## mrpl23 – Large ribosomal subunit protein uL23m, Danio rerio [Q6IQS9]

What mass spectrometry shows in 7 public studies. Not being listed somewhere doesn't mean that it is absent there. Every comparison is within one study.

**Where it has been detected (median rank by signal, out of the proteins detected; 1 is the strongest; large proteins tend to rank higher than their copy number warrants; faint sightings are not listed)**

PAC2 cells	no. 1900 of 6400 (1 study)
embryo	no. 2100 of 5700 (2 studies, 1700 to 2500)
ventricle	no. 2600 of 5000 (1 study)
liver	no. 3000 of 5200 (1 study)
larval trunk	no. 3300 of 5700 (1 study)
atrium	no. 3700 of 5300 (1 study)
larva	no. 3900 of 6000 (1 study)

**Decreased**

day 18 (early stationary phase) vs day 7 (mid-exponential phase) — zebrafish PAC2 embryonic cell line cultured cells — 1.6x (n=3)